Rbbp9 – Serine hydrolase RBBP9, Rattus norvegicus [O88350]

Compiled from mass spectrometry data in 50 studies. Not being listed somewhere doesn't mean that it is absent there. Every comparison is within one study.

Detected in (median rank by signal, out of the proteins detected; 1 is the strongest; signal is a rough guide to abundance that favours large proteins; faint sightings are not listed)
- ovary	rank 570 of 2400 (1 study)
- glomerulus	rank 1600 of 6200 (1 study)
- PC12 cells	rank 1200 of 2900 (2 studies, 880 to 1500)
- kidney	rank 1600 of 5100 (5 studies, 1200 to 2200)
- liver	rank 1300 of 3500 (8 studies, middle half 1200 to 1500)
- thymus	rank 1400 of 3800 (1 study)
- spinal cord	rank 1700 of 5500 (4 studies, 1500 to 2300)
- kidney tubules	rank 1700 of 5900 (1 study)
- cerebellar white matter	rank 1600 of 4900 (1 study)
- frontal cortex	rank 1800 of 5800 (2 studies, 1300 to 2200)
- spleen	rank 1200 of 2600 (1 study)
- urine	rank 1000 of 1900 (1 study)
- submandibular gland	rank 1700 of 4700 (1 study)
- cerebellum molecular layer	rank 1800 of 5100 (1 study)
- lung	rank 1900 of 5100 (3 studies, 1000 to 2500)
- testis	rank 1500 of 2900 (3 studies, 1500 to 3000)
- bone marrow mesenchymal stromal cells	rank 2400 of 7300 (1 study)
- cortical neurons	rank 2000 of 4700 (1 study)
- heart	rank 2200 of 5500 (4 studies, 1300 to 4000)
- cerebral cortex	rank 1900 of 3900 (1 study)
- neurointermediate lobe of pituitary	rank 2700 of 7400 (2 studies, 2200 to 3100)
- INS-1E cells	rank 3200 of 10000 (1 study)
- INS-1 cells	rank 2200 of 5000 (1 study)
- trigeminal ganglion	rank 2200 of 4800 (1 study)
- primitive heart tube	rank 2800 of 7100 (1 study)
- hippocampus	rank 2300 of 4800 (7 studies, 2100 to 3700)
- NR8383 cells	rank 2700 of 6000 (1 study)
- medial amygdala	rank 2400 of 4500 (1 study)
- brain	rank 2100 of 3400 (4 studies, 1600 to 2600)
- right atrium	rank 2700 of 5700 (1 study)
- left atrium	rank 2700 of 5600 (1 study)
- heart primordium	rank 3100 of 7200 (1 study)
- neocortex	rank 2200 of 3300 (1 study)
- left ventricle	rank 3000 of 5400 (1 study)
- nucleus accumbens	rank 3100 of 5900 (2 studies, 2100 to 4100)
- right ventricle	rank 3000 of 5300 (1 study)
- Sertoli cells	rank 2800 of 4400 (1 study)

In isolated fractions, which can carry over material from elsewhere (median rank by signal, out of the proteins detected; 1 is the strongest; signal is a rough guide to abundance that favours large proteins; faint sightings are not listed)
- INS-1E cells, cytoplasm	rank 1700 of 6800 (1 study)

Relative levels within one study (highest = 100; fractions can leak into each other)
- fractions of INS-1E cells: cytoplasm 100, whole 39, nucleus 1, membranes 1

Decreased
- colonic epithelial cells isolated from male Wistar Munich rats; bile acid diet (1% w/w, 10 days) vs control diet: 1.5× (n=5)

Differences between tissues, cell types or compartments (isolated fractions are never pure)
- Rattus norvegicus INS-1E cells; cytoplasm vs total lysate: 1.8× higher (n=3)
- Rattus norvegicus INS-1E cells; membrane fraction vs total lysate: 51× lower (n=3)
- Rattus norvegicus INS-1E cells; nucleus vs total lysate: 40× lower (n=3)
- Rattus norvegicus; testis vs kidney: 1.5× lower (n=4)